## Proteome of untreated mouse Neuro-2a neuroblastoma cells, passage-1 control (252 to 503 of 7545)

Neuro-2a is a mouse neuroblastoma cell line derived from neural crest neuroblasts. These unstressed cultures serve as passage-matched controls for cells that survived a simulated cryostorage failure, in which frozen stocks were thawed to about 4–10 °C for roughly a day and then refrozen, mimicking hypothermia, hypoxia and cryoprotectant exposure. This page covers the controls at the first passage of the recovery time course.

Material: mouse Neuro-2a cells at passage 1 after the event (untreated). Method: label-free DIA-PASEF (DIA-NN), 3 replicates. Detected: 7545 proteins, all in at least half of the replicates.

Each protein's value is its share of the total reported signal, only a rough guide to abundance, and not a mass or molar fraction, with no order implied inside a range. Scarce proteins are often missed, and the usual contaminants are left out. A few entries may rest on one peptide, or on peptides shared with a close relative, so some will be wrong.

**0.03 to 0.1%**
Alanine--tRNA ligase, cytoplasmic (Aars1); Alpha-actinin-1 (Actn1); Alpha-actinin-4 (Actn4); Adenylate kinase 2, mitochondrial (Ak2); A-kinase anchor protein 12 (Akap12); Delta-1-pyrroline-5-carboxylate synthase (Aldh18a1); Aldehyde dehydrogenase, mitochondrial (Aldh2/Aldh1a2); Ankyrin repeat and SAM domain-containing protein 6 (Anks6); Acidic leucine-rich nuclear phosphoprotein 32 family member B (Anp32b); DNA repair nuclease/redox regulator APEX1 (Apex1); Adenine phosphoribosyltransferase (Aprt); Rho GTPase-activating protein 21 (Arhgap21); Rho GDP-dissociation inhibitor 1 (Arhgdia).
Asparagine synthetase [glutamine-hydrolyzing] (Asns); Sodium/potassium-transporting ATPase subunit alpha-1 (Atp1a1); Sodium/potassium-transporting ATPase subunit beta-3 (Atp1b3); Sarcoplasmic/endoplasmic reticulum calcium ATPase 2 (Atp2a2); Plasma membrane calcium-transporting ATPase 1 (Atp2b1/Atp2b4); ATP synthase F(1) complex subunit epsilon, mitochondrial (Atp5f1e); ATP synthase F(0) complex subunit f, mitochondrial (Atp5mf); ATP synthase peripheral stalk subunit F6, mitochondrial (Atp5pf); V-type proton ATPase subunit d 1 (Atp6v0d1); V-type proton ATPase subunit G 1 (Atp6v1g1); Beta-2-microglobulin (B2m); Barrier-to-autointegration factor (Banf1); B-cell receptor-associated protein 31 (Bcap31).
Calcyclin-binding protein (Cacybp); Caldesmon 1 (Cald1); Calumenin (Calu); Caprin-1 (Caprin1); F-actin-capping protein subunit alpha-2 (Capza2); F-actin-capping protein subunit beta (Capzb); Chromobox protein homolog 5 (Cbx5); T-complex protein 1 subunit beta (Cct2); T-complex protein 1 subunit gamma (Cct3); T-complex protein 1 subunit epsilon (Cct5); T-complex protein 1 subunit zeta (Cct6a); Cell division control protein 42 homolog (Cdc42); Cell cycle exit and neuronal differentiation protein 1 (Cend1).
Cytoskeleton-associated protein 4 (Ckap4); Clathrin light chain A (Clta); Protein canopy homolog 2 (Cnpy2); Coronin-1C (Coro1c); Cytochrome c oxidase subunit 7A2, mitochondrial (Cox7a2); Casein kinase II subunit beta (Csnk2b); Cytochrome b5 type B (Cyb5b); Cytochrome c1, heme protein, mitochondrial (Cyc1); Putative ATP-dependent RNA helicase Pl10 (D1Pas1/Ddx3x/Ddx3y); Drebrin (Dbn1); Dephospho-CoA kinase domain-containing protein (Dcakd); Dihydrolipoyllysine-residue acetyltransferase component of pyruvate dehydrogenase complex, mitochondrial (Dlat); Dihydrolipoyl dehydrogenase, mitochondrial (Dld).
Dihydrolipoyllysine-residue succinyltransferase component of 2-oxoglutarate dehydrogenase complex, mitochondrial (Dlst); DnaJ homolog subfamily A member 1 (Dnaja1); DnaJ homolog subfamily A member 2 (Dnaja2); DnaJ homolog subfamily B member 11 (Dnajb11); Protein dpy-30 homolog (Dpy30); Dihydropyrimidinase-related protein 3 (Dpysl3); Destrin (Dstn); Eukaryotic translation initiation factor 2 subunit 1 (Eif2s1); Eukaryotic translation initiation factor 3 subunit B (Eif3b); Eukaryotic translation initiation factor 3 subunit C (Eif3c); Eukaryotic initiation factor 4A-III (Eif4a3); Eukaryotic translation initiation factor 4H (Eif4h); Eukaryotic translation initiation factor 5A-1 (Eif5a/Eif5a2).
Eukaryotic translation initiation factor 6 (Eif6); ELAV-like protein 4 (Elavl4); Bifunctional glutamate/proline--tRNA ligase (Eprs1); ERO1-like protein alpha (Ero1a); Electron transfer flavoprotein subunit beta (Etfb); RNA-binding protein EWS (Ewsr1); rRNA 2'-O-methyltransferase fibrillarin (Fbl); Fumarate hydratase, mitochondrial (Fh); Peptidyl-prolyl cis-trans isomerase FKBP1A (Fkbp1a); Peptidyl-prolyl cis-trans isomerase FKBP2 (Fkbp2); Peptidyl-prolyl cis-trans isomerase FKBP3 (Fkbp3); Peptidyl-prolyl cis-trans isomerase FKBP4 (Fkbp4); Fascin (Fscn1).
Ferritin heavy chain (Fth1); Far upstream element-binding protein 1 (Fubp1); RNA-binding protein FXR1 (Fxr1); Neutral alpha-glucosidase AB (Ganab); Neuromodulin (Gap43); Glycine--tRNA ligase (Gars1); Glutamine amidotransferase-like class 1 domain-containing protein 3, mitochondrial (Gatd3); Rab GDP dissociation inhibitor beta (Gdi2); Golgi-associated plant pathogenesis-related protein 1 (Glipr2); Predicted gene 15091 (Gm15091); GrpE protein homolog 1, mitochondrial (Grpel1); Eukaryotic peptide chain release factor GTP-binding subunit ERF3A (Gspt1); Glutathione S-transferase P 1 (Gstp1).
Hydroxyacyl-coenzyme A dehydrogenase, mitochondrial (Hadh); Trifunctional enzyme subunit beta, mitochondrial (Hadhb); Histone deacetylase 2 (Hdac2); Hexokinase-1 (Hk1); Signal peptide peptidase (Hm13); High mobility group protein B1 (Hmgb1); Heterogeneous nuclear ribonucleoprotein F (Hnrnpf); Heterogeneous nuclear ribonucleoprotein R (Hnrnpr); Very-long-chain 3-oxoacyl-CoA reductase (Hsd17b12); Heat shock 70 kDa protein 1A (Hspa1a/Hspa1b/Hspa1l); Heat shock protein 105 kDa (Hsph1); Isocitrate dehydrogenase [NADP], mitochondrial (Idh2); Immediate early response 3-interacting protein 1 (Ier3ip1).
Alpha-ketoglutarate dehydrogenase component 4 (Kgd4); Far upstream element-binding protein 2 (Khsrp); Importin subunit alpha-1 (Kpna2); Vesicular integral-membrane protein VIP36 (Lman2); Lon protease homolog, mitochondrial (Lonp1); Leucine-rich PPR motif-containing protein, mitochondrial (Lrpprc); Myristoylated alanine-rich C-kinase substrate (Marcks); mRNA turnover protein 4 homolog (Mrto4); Moesin (Msn/Rdx/Ezr); Cytochrome c oxidase subunit 2 (Mtco2); Monofunctional C1-tetrahydrofolate synthase, mitochondrial (Mthfd1l); Myb-binding protein 1A (Mybbp1a); Myelin expression factor 2 (Myef2).
Nascent polypeptide-associated complex subunit alpha, muscle-specific form (Naca); NADH-ubiquinone oxidoreductase 75 kDa subunit, mitochondrial (Ndufs1); Protein NipSnap homolog 1 (Nipsnap1); Nucleolar and coiled-body phosphoprotein 1 (Nolc1); Nuclear migration protein nudC (Nudc); Nuclear transport factor 2 (Nutf2); Embryonic polyadenylate-binding protein 2 (Pabpn1l/Pabpn1); Parkinson disease protein 7 homolog (Park7); Poly(A)-specific ribonuclease PARN (Parn); Poly(rC)-binding protein 2 (Pcbp2); Poly(rC)-binding protein 3 (Pcbp3); Proliferating cell nuclear antigen (Pcna); 28 kDa heat- and acid-stable phosphoprotein (Pdap1).
Pyruvate dehydrogenase E1 component subunit beta, mitochondrial (Pdhb); [Pyruvate dehydrogenase [acetyl-transferring]]-phosphatase 2, mitochondrial (Pdp2); Phosphatidylethanolamine-binding protein 1 (Pebp1); Phosphoglycerate kinase 1 (Pgk1); Presequence protease, mitochondrial (Pitrm1); NADPH--cytochrome P450 reductase (Por); Inorganic pyrophosphatase (Ppa1); cAMP-dependent protein kinase type I-alpha regulatory subunit (Prkar1a); Pre-mRNA-processing factor 19 (Prpf19); PC4 and SFRS1-interacting protein (Psip1); Proteasome subunit alpha type-1 (Psma1); Proteasome subunit alpha type-3 (Psma3); Proteasome subunit alpha type-7 (Psma7).
Proteasome subunit beta type-1 (Psmb1); Proteasome subunit beta type-4 (Psmb4); Proteasome subunit beta type-6 (Psmb6); 26S proteasome regulatory subunit 4 (Psmc1); Prostaglandin E synthase 3 (Ptges3); Prostaglandin G/H synthase 1 (Ptgs1); Prothymosin alpha (Ptma); Splicing factor C9orf78 homolog (Q3TQI7); Ras-related protein Rab-18 (Rab18); Ras-related protein Rab-2A (Rab2a/Rab2b); Ras-related C3 botulinum toxin substrate 1 (Rac1/Rac2/Rac3); Small ribosomal subunit protein RACK1 (Rack1); RNA-binding protein Raly (Raly).
Ran-specific GTPase-activating protein (Ranbp1); Ran GTPase-activating protein 1 (Rangap1); Regulator of chromosome condensation (Rcc1); Protein RCC2 (Rcc2); Retinal degeneration 3-like (Rd3l); ATP-dependent DNA helicase Q5 (Recql5); Receptor expression-enhancing protein 5 (Reep5); Large ribosomal subunit protein uL13 (Rpl13a); Large ribosomal subunit protein eL18 (Rpl18); Large ribosomal subunit protein eL24 (Rpl24); Large ribosomal subunit protein eL28 (Rpl28); Large ribosomal subunit protein uL3 (Rpl3); Large ribosomal subunit protein eL30 (Rpl30).
Large ribosomal subunit protein eL31 (Rpl31); Large ribosomal subunit protein eL34 (Rpl34); Large ribosomal subunit protein uL29 (Rpl35); Large ribosomal subunit protein eL33 (Rpl35a); Large ribosomal subunit protein eL38 (Rpl38); Large ribosomal subunit protein uL30 (Rpl7); Dolichyl-diphosphooligosaccharide--protein glycosyltransferase subunit 2 (Rpn2); Small ribosomal subunit protein uS17 (Rps11); Small ribosomal subunit protein uS15 (Rps13); Small ribosomal subunit protein uS9 (Rps16); Small ribosomal subunit protein eS17 (Rps17); Small ribosomal subunit protein uS5 (Rps2); Small ribosomal subunit protein eS26 (Rps26).
Small ribosomal subunit protein eS27 (Rps27/Rps27l); Small ribosomal subunit protein uS7 (Rps5); Small ribosomal subunit protein eS7 (Rps7); Ribosome-binding protein 1 (Rrbp1); Ribosomal L1 domain-containing protein 1 (Rsl1d1); Protein S100-A6 (S100a6); Small COPII coat GTPase SAR1B (Sar1b); SAP domain-containing ribonucleoprotein (Sarnp); Serine--tRNA ligase, cytoplasmic (Sars1); Saccharopine dehydrogenase-like oxidoreductase (Sccpdh); Succinate dehydrogenase [ubiquinone] flavoprotein subunit, mitochondrial (Sdha); Succinate dehydrogenase [ubiquinone] iron-sulfur subunit, mitochondrial (Sdhb); Protein SET (Set).
Splicing factor 3B subunit 3 (Sf3b3); S-phase kinase-associated protein 1 (Skp1); Mitochondrial glutamate carrier 1 (Slc25a22); SWI/SNF-related matrix-associated actin-dependent regulator of chromatin subfamily A member 5 (Smarca5/Smarca1); Synaptosomal-associated protein 25 (Snap25); Staphylococcal nuclease domain-containing protein 1 (Snd1); U1 small nuclear ribonucleoprotein 70 kDa (Snrnp70); U1 small nuclear ribonucleoprotein A (Snrpa); U2 small nuclear ribonucleoprotein A' (Snrpa1); U1 small nuclear ribonucleoprotein C (Snrpc); Small nuclear ribonucleoprotein Sm D3 (Snrpd3); Superoxide dismutase [Cu-Zn] (Sod1); Superoxide dismutase [Mn], mitochondrial (Sod2).
Spectrin alpha chain, non-erythrocytic 1 (Sptan1); Spectrin beta chain, erythrocytic (Sptb/Sptbn1); Spermidine synthase (Srm); Serine/arginine-rich splicing factor 2 (Srsf2); Serine/arginine-rich splicing factor 5 (Srsf5); FACT complex subunit SSRP1 (Ssrp1); Double-stranded RNA-binding protein Staufen homolog 2 (Stau2); Stomatin (Stom); Activated RNA polymerase II transcriptional coactivator p15 (Sub1); FACT complex subunit SPT16 (Supt16h); T-complex protein 1 subunit alpha (Tcp1); Transferrin receptor protein 1 (Tfrc); Mitochondrial import inner membrane translocase subunit Tim10 (Timm10).
Mitochondrial import inner membrane translocase subunit TIM50 (Timm50); Mitochondrial import inner membrane translocase subunit Tim9 (Timm9); Transmembrane emp24 domain-containing protein 4 (Tmed4); Transmembrane emp24 domain-containing protein 9 (Tmed9); Thymosin beta-10 (Tmsb10); Thioredoxin-related transmembrane protein 1 (Tmx1); Thioredoxin-related transmembrane protein 2 (Tmx2); Thioredoxin-related transmembrane protein 4 (Tmx4); Mitochondrial import receptor subunit TOM34 (Tomm34); Mitochondrial import receptor subunit TOM70 (Tomm70); DNA topoisomerase 1 (Top1); DNA topoisomerase 2-alpha (Top2a); Triosephosphate isomerase (Tpi1).
Transformer-2 protein homolog beta (Tra2b); Transcription intermediary factor 1-beta (Trim28); tRNA methyltransferase 10 homolog B (Trmt10b); Tetraspanin-3 (Tspan3); Elongation factor Tu, mitochondrial (Tufm); SUMO-conjugating enzyme UBC9 (Ube2i); Ubiquitin-conjugating enzyme E2 L3 (Ube2l3); Ubiquitin-conjugating enzyme E2 N (Ube2n); Cytochrome b-c1 complex subunit Rieske, mitochondrial (Uqcrfs1); Cytochrome b-c1 complex subunit 8 (Uqcrq); Vesicle-associated membrane protein-associated protein B (Vapb); Valine--tRNA ligase (Vars1); Transitional endoplasmic reticulum ATPase (Vcp).
Neurosecretory protein VGF (Vgf); WD repeat-containing protein 43 (Wdr43); Y-box-binding protein 3 (Ybx3); 14-3-3 protein beta/alpha (Ywhab); 14-3-3 protein epsilon (Ywhae).